# Oryza sativa Os09g0284200 (Serine/threonine-protein phosphatase)

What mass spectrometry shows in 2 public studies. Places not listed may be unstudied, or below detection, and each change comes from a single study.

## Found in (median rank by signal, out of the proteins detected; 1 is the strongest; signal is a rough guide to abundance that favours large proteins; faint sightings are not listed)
* leaf — no. 3300 of 7000 (2 studies, 2800 to 3700)
* seed — no. 4200 of 6000 (1 study)

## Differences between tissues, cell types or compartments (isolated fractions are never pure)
* seed vs leaf — Oryza sativa — 1.6x lower (n=3)